Cavia porcellus Importin N-terminal domain-containing protein (KPNB1)

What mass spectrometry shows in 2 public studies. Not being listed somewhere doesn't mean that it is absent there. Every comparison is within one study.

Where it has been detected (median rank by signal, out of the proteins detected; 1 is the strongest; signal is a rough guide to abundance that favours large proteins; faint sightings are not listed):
• choroid | no. 290 of 6700 (1 study)
• sclera | no. 420 of 6100 (1 study)
• retina | no. 440 of 6600 (1 study)
• cochlea | no. 240 of 1300 (1 study)